Lemd3 Inner nuclear membrane protein Man1, Mus musculus

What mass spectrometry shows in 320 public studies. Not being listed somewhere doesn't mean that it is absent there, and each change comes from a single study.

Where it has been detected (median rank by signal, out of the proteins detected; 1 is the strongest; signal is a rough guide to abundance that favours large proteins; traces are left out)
* MIN6 cells — #710 of 8300 (1 study)
* forebrain excitatory neurons — #990 of 4700 (1 study)
* induced regulatory T cells — #940 of 3800 (1 study)
* colon epithelium (Mus musculus with Citrobacter rodentium) — #1300 of 6300 (1 study)
* glomeruli — #1700 of 9700 (1 study)
* spermatocytes — #1400 of 7000 (1 study)
* Neuro-2a cells — #1600 of 6900 (3 studies, 1400 to 2700)
* ML-1 cells — #1600 of 7000 (1 study)
* MH22a cells — #1500 of 6300 (1 study)
* hepatoma cells — #1800 of 8600 (1 study)
* mast cells — #1700 of 6600 (1 study)
* kidney glomerulus — #2300 of 8800 (1 study)
* spermatogonia — #1900 of 5900 (2 studies, 1700 to 2000)
* inhibitory forebrain neurons — #1500 of 3800 (1 study)
* cortical astrocytes — #2000 of 6500 (1 study)
* CGR8 cells — #1900 of 6000 (1 study)
* round spermatids — #2100 of 7000 (1 study)
* blastocyst — #1800 of 5200 (2 studies, 1800 to 1900)
* glomerular endothelial cells — #1600 of 4000 (1 study)
* fibroblasts — #2100 of 6400 (2 studies, 2000 to 2100)
* nucleus pulposus — #1700 of 4300 (1 study)
* B cells — #2200 of 6800 (2 studies, 2000 to 2400)
* cortical neurons (Mus musculus with West Nile virus) — #1900 of 4800 (1 study)
* macrophages — #2100 of 5500 (2 studies, 1600 to 2600)
* colon epithelial cells — #2100 of 5800 (4 studies, 1600 to 2400)
* mIMCD-3 cells — #1900 of 4700 (1 study)
* CD4+ T cells — #2500 of 7200 (4 studies, 2000 to 4500)
* spleen B cells — #2200 of 5900 (2 studies, 2100 to 2400)
* podocytes — #2200 of 5500 (2 studies, 1800 to 2500)
* mesangial cells — #1700 of 3500 (1 study)
* Hepa 1-6 cells — #2600 of 7800 (1 study)
* glomerulus — #2300 of 6100 (3 studies, 2300 to 2600)
* Th2 cells — #2500 of 7200 (2 studies, 2300 to 2800)
* KPK cells — #1800 of 3700 (1 study)
* MEF cells — #2200 of 5100 (1 study)
* KP-1 cells — #1900 of 3600 (1 study)
* NSC-34 cells — #2500 of 6300 (1 study)
* cortical neurons — #2400 of 6000 (5 studies, 1700 to 3500)
* astrocytes — #2600 of 6800 (2 studies, 1300 to 3800)
* small intestine epithelium — #2200 of 4900 (1 study)
* neural retina — #2500 of 6200 (2 studies, 2400 to 2600)
* cardiac endothelial cells — #1500 of 2100 (1 study)
* activated B cells — #2800 of 7800 (2 studies, 2700 to 2900)
* γδT17 cells — #2500 of 6100 (1 study)
* intestinal crypts — #2000 of 3800 (2 studies, 1600 to 2400)
* N9 microglia — #2600 of 6300 (1 study)
* primary neurons — #3200 of 9200 (1 study)
* NIH-3T3 cells — #2600 of 6200 (4 studies, 1700 to 3200)
* testis — #3000 of 8400 (3 studies, 2000 to 4500)
* brain endothelial cells — #2500 of 5500 (3 studies, 2100 to 2600)
* retina — #2500 of 5300 (6 studies, 1700 to 3500)
* Th17 cells — #2700 of 6000 (1 study)
* blood myeloid cells — #2700 of 6000 (1 study)
* cerebellum — #2700 of 6300 (6 studies, 2300 to 4000)
* MutuDC cells — #2800 of 6400 (1 study)
* CLU177 cells — #2200 of 4100 (1 study)
* activated CD4+ T cells — #2400 of 4600 (2 studies, 2300 to 2400)
* embryonic fibroblasts — #2800 of 6400 (18 studies, middle half 2100 to 3100)
* microglia — #2800 of 6300 (7 studies, 1600 to 3100)
* cortical GFP-negative cells — #2400 of 4700 (1 study)
* osteoclasts — #2100 of 3400 (1 study)
* aorta — #2400 of 4600 (2 studies, 2100 to 2800)
* bone marrow monocytes — #2300 of 4100 (1 study)
* gastric epithelial cells — #2400 of 4400 (1 study)
* bone marrow inflammatory monocytes — #3000 of 6700 (1 study)
* naive CD4+ T cells — #2500 of 4500 (1 study)
* subcutaneous adipose tissue — #3400 of 8700 (1 study)
* blood progenitor cells — #3300 of 8300 (1 study)
* lung — #3000 of 6800 (10 studies, middle half 2500 to 3600)
* Pfa1 cells — #2400 of 4100 (1 study)
* olfactory bulb — #2700 of 5200 (2 studies, 2100 to 3300)
* pancreatic islets — #3200 of 7200 (4 studies, 2700 to 4900)
* lymph node T cells — #3100 of 7000 (1 study)
* B16-F10 cells — #3200 of 7400 (1 study)
* hippocampus — #3100 of 6600 (14 studies, middle half 2700 to 3600)
* dorsal root ganglion — #3600 of 8800 (2 studies, 3300 to 3900)
* J774A.1 cells — #2900 of 5900 (1 study)
* cerebral cortex — #3200 of 6800 (6 studies, 2700 to 3500)
* visceral adipose tissue — #3600 of 8700 (1 study)
* CD8+ T cells — #3200 of 6800 (10 studies, middle half 2600 to 3700)
* forebrain — #3300 of 7600 (1 study)
* RAW264.7 cells — #2600 of 4500 (2 studies, 1800 to 3400)
* cytotoxic T cells — #3100 of 6700 (4 studies, 2500 to 3500)
* lung neutrophils — #2400 of 3800 (1 study)
* natural killer cells — #2600 of 4600 (1 study)
* striatum — #3400 of 7700 (2 studies, 3000 to 3800)
* pancreatic cancer cells — #3300 of 7100 (1 study)
* muscle stem cells — #3000 of 5900 (2 studies, 2600 to 3400)
* AML12 cells — #2900 of 5600 (2 studies, 1800 to 4000)
* liver-recruited macrophages — #2700 of 4600 (1 study)
* frontal cortex — #2900 of 5400 (2 studies, 2700 to 3200)
* cancer-associated fibroblasts — #3000 of 5500 (1 study)
* thoracic aorta — #3600 of 7900 (1 study)
* marginal zone B cells — #2800 of 4900 (1 study)
* IMG microglial cells — #3500 of 7700 (2 studies, 2700 to 4400)
* splenic marginal zone B cells — #2800 of 4900 (1 study)
* primary myoblasts — #2900 of 5000 (2 studies, 2500 to 3200)
* hepatocytes — #3300 of 6600 (3 studies, 2000 to 3800)
* hippocampal neurons — #3400 of 7300 (2 studies, 2500 to 4400)
* blood basophils — #2500 of 3700 (1 study)
* embryonic cerebral cortex — #3200 of 6200 (2 studies, 3000 to 3300)
* LLC cells — #3000 of 5500 (1 study)
* somites — #3600 of 7800 (1 study)
* T cells — #3200 of 6100 (3 studies, 2600 to 3300)
* alveolar type 2 cells — #2500 of 3700 (1 study)
* peritoneal mast cells — #2800 of 4700 (1 study)
* brain — #3400 of 6900 (15 studies, middle half 3200 to 3700)
* bone marrow pro/pre-B cells — #2700 of 4200 (1 study)
* alveolar macrophages — #2600 of 4000 (1 study)
* large intestine — #3500 of 7300 (1 study)
* peritoneal exudate cells — #2800 of 4700 (1 study)
* embryonic stem cells — #3200 of 5700 (15 studies, middle half 2600 to 3400)
* distal colon — #3200 of 6000 (1 study)
* BMA3.1A7 cells — #3100 of 5500 (1 study)
* spinal cord macrophages — #3900 of 8400 (1 study)
* pancreatic epithelial cells — #3100 of 5400 (1 study)
* soleus muscle — #3000 of 4800 (1 study)
* lineage-negative bone marrow cells — #2700 of 4000 (1 study)
* tenocytes — #3400 of 6200 (1 study)
* brown adipose tissue — #3500 of 6600 (2 studies, 3300 to 3800)
* bone marrow-derived macrophages — #3400 of 6200 (7 studies, 2100 to 3800)
* proximal colon — #3400 of 5900 (1 study)
* heart — #3400 of 6200 (4 studies, 2000 to 4800)
* GT1-7 cells — #2900 of 4200 (1 study)
* C2C12 cells — #3800 of 7200 (1 study)
* bone marrow neutrophils — #2900 of 4200 (1 study)
* ileum — #3500 of 6100 (1 study)
* liver endothelial cells — #2900 of 4100 (1 study)
* gastruloids — #3200 of 5000 (1 study)
* lung tumor — #3000 of 4400 (1 study)
* hypothalamus — #3700 of 6700 (4 studies, 2600 to 4600)
* kidney — #4000 of 7900 (5 studies, 3700 to 4900)
* intestinal epithelial cells — #3800 of 7300 (1 study)
* liver sinusoidal endothelial cells — #3600 of 6500 (1 study)
* neuroblastoma tumor — #4100 of 8200 (2 studies)
* liver — #3700 of 6500 (21 studies, middle half 2400 to 3900)
* small intestine — #3300 of 5200 (1 study)
* embryo head — #4000 of 7400 (1 study)
* pluripotent stem cells — #3900 of 7000 (1 study)
* prefrontal cortex — #3700 of 6300 (2 studies, 3400 to 4000)
* thalamus — #4400 of 8800 (1 study)
* paw skin — #3900 of 6900 (2 studies, 3300 to 4400)
* stomach — #4100 of 7700 (2 studies, 3500 to 4700)
* immortalized bone marrow-derived macrophages — #3600 of 5700 (2 studies, 3100 to 4000)
* dentate gyrus — #3200 of 4700 (1 study)
* peritoneal macrophages — #4000 of 6800 (1 study)
* BV-2 cells — #4100 of 7100 (2 studies, 3000 to 5200)
* kidney tubules — #4000 of 6600 (1 study)
* cultured microglia — #4100 of 7000 (1 study)
* lung fibroblasts — #4200 of 7100 (1 study)
* LM3 cells — #3800 of 5800 (1 study)
* gonadal white adipocytes — #4400 of 7600 (1 study)
* E0771 cells — #3900 of 6000 (1 study)
* neural stem cells — #4000 of 6500 (2 studies, 2700 to 5400)
* bone marrow — #4400 of 7600 (2 studies, 3600 to 5100)
* ovary — #4200 of 6900 (2 studies, 3300 to 5100)
* thymus — #4500 of 7900 (2 studies, 4100 to 4900)
* lung adenocarcinoma cells — #3800 of 5500 (1 study)
* cortex — #4200 of 6700 (1 study)
* preosteoclasts — #3900 of 5600 (1 study)
* spinal cord stem cell cultures — #4600 of 7700 (1 study)
* spleen — #4700 of 8100 (5 studies, 3500 to 5600)
* B16 cells — #3900 of 5600 (1 study)
* intestine — #4600 of 7800 (2 studies, 3700 to 5500)
* pancreas — #4600 of 7400 (2 studies, 4500 to 4600)
* gonadal adipose tissue — #4300 of 6400 (1 study)
* pelvis — #4200 of 6100 (1 study)
* cardiac outflow tract — #4300 of 6200 (1 study)
* colon — #5000 of 8200 (4 studies, 3300 to 6800)
* anterior presomitic mesoderm — #4800 of 7500 (1 study)
* forearm bone — #4400 of 6400 (1 study)
* sciatic nerve — #4800 of 7100 (2 studies, 4700 to 4900)
* skeletal muscle — #5000 of 7500 (2 studies, 4400 to 5700)
* posterior presomitic mesoderm — #5100 of 7400 (1 study)

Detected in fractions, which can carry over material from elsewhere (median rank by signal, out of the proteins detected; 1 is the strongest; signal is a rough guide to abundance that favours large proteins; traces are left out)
* forebrain excitatory neurons, nucleus — #180 of 2100 (1 study)
* brain, pericentric heterochromatin — #240 of 2800 (1 study)
* pluripotent stem cells, chromatin — #820 of 5600 (1 study)
* early differentiated embryonic stem cells, chromatin — #940 of 4200 (1 study)
* C2C12 cells, nucleus — #1200 of 5800 (1 study)
* epiblast stem cells, chromatin — #1100 of 4000 (1 study)
* bone marrow, membranes — #1900 of 8500 (1 study)
* embryonic stem cells, chromatin — #1800 of 7900 (1 study)
* embryonic stem cells, nucleus — #1800 of 6700 (1 study)
* cerebral cortex, synaptoneurosomes — #2500 of 8600 (1 study)

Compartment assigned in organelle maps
* nucleus — kidney, liver

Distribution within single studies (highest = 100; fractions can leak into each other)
* blastocyst 100, 8-cell embryo 67, morula 56, 4-cell embryo 34, down to late 2-cell embryo 17
* brain pericentric heterochromatin 100, liver pericentric heterochromatin 16, brain nucleus 3, liver nucleus 1
* microglia 100, cultured microglia 21, BV-2 cells 10
* liver 100, lung 63, brain 62, small intestine 60, down to gonadal adipose tissue 35
* dorsal root ganglion 100, paw skin 51, sciatic nerve 49, dorsal spinal cord 45
* fractions of neural stem cells: nucleus 100, whole 26, cytosol 9
* fractions of 4T1 cells: motile vesicles 100, blebbisomes 35, 2800 g pellet 17, large extracellular vesicles 12, down to small extracellular vesicles 4

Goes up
* mouse oocytes and preimplantation embryos; 8-cell embryo vs 4-cell embryo: 2x (n=3)
* chromatin purified by SPACE from 46C mouse embryonic stem cells; 2i + LIF medium vs serum + LIF medium: 2.4x (n=2)
* 46C mouse embryonic stem cells; 2i + LIF medium vs serum + LIF medium: 1.8x (n=2)
* hippocampus of adult mice; type 2 diabetes (DMSO vehicle) vs healthy control: quantified only in diabetic DMSO (n=4)
* neutrophils differentiated from mouse Hoxb8 cells for 4 days vs mouse Hoxb8 cell-derived progenitors, before differentiation; day 4 neutrophils vs day 0 progenitors, control cells: 1.7x (n=3)
* mouse oocytes and preimplantation embryos; late 2-cell embryo vs late 1-cell embryo: quantified only in late 2-cell (n=3)
* leukemia stem cell-enriched GFP+Kit+ bone marrow cells from mice transplanted with LSK cells transduced with an oncogene; AML1-ETO-driven vs MLL-AF9-driven leukemia: 1.7x (n=4)
* sorted male germ cells from mouse testis; zygotene vs leptotene spermatocytes: 1.7x (n=3)

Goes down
* primary B cells from mouse lymph nodes, activated in culture; LPS + IL-4 stimulation vs naive: 1.5x (n=3)
* splenic CD23+ B cells from mice, purified and stimulated in vitro; TLR9 ligand added vs none, in wild-type B cells stimulated with anti-IgM and anti-CD40: 1.4x (n=4)
* splenic CD23+ B cells from mice, purified and stimulated in vitro; TLR9 ligand added vs none, in Rock1 knockout B cells stimulated with anti-IgM and anti-CD40: 1.5x (n=4)
* B cells purified from lymph nodes of adult C57BL/6 mice; anti-IgM + anti-CD40 (40 h) vs naive: 1.6x (n=3)
* brown adipose tissue of adult male C57BL/6J mice; diet-induced obesity (high-fat diet) vs normal chow control: quantified only in chow control (n=6)
* C2C12 mouse myotubes; T-cadherin siRNA vs control siRNA: 1.5x (n=4)
* CD8 T cells from spleen of mice; Ant2 knockout vs wild type: quantified only in Wild type (n=5)
* mouse embryonic stem cell-derived gastruloids; 120 h vs 0 h: 2.4x (n=3)
* mini-gut organoids grown from mouse Lgr5+ intestinal stem cells in Matrigel; differentiated enterocyte-like state (Wnt inhibition with IWP-2) vs crypt-like state (Wnt stimulation with CHIR99021): 1.9x (n=3)
* mini-gut organoids grown in Matrigel from mouse Lgr5+ intestinal stem cells; differentiated (Wnt inhibition, IWP-2) vs crypt-like (Wnt stimulation, CHIR99021): 1.8x (n=3)
* kidney of 21-month-old male C57BL/6J mice; young plasma sEV injection vs PBS injection: 1.4x (n=4)
* liver of mice; advanced NASH (fibrotic) vs normal: 2.6x (n=8)
* cultured primary mouse mast cells; IL-4 and IL-33 vs untreated: 1.5x (n=4)
* cultured primary mouse mast cells; IgE, IL-4 and IL-33 vs untreated: 1.6x (n=4)
* sorted male germ cells from mouse testis; round spermatids vs late diplotene spermatocytes: 1.8x (n=3)

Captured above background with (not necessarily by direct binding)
* streptavidin pull-downs of EdU-labelled DNA-bound proteins from murine polyomavirus-infected C57 mouse embryonic fibroblasts; EdU pulse-chase (2 h) vs DMSO control with 2 h chase: 56x (n=5)

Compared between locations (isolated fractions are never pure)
* extracellular vesicles from mouse 4T1 breast cancer cells; MoVes vs small EVs: 27x higher (n=3)
* extracellular vesicles from mouse 4T1 breast cancer cells; MoVes vs large EVs: 7.4x higher (n=3)
* Mus musculus brain; pericentric heterochromatin vs whole nuclei, brain: 31x higher (n=3)
* Mus musculus; brain capillary fraction vs whole brain lysate: 2.1x higher (n=4)
* Mus musculus; isolated brain endothelial cells vs full brain tissue: 1.6x higher (n=4)
* Mus musculus; GFP-positive interneurons vs GFP-negative cells, both sham: 2.4x higher (n=6)
* Mus musculus; dorsal spinal cord vs dorsal root ganglia: 2.2x lower (n=6)
* Mus musculus liver; pericentric heterochromatin vs whole nuclei, liver: 26x higher (n=3)
* Mus musculus nuclear extract; lung vs liver, ZT10: 2.3x higher (n=3)
* mouse neural stem cells; nucleus vs whole cell input: 3.8x higher (n=4)
* mouse neural stem cells; nucleus vs cytosol: 11x higher (n=4)

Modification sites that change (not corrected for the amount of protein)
* S112 phosphorylation (Q9WU40): mouse embryonic stem cells grown in SILAC medium; etoposide (0.5 µM, 4 h) vs untreated: 3.2x lower (n=2)
* S263 phosphorylation (Q9WU40): cortex of 4-6 week-old mice; TrkC D240A;D242A knock-in vs wild type: 1.3x lower (n=4)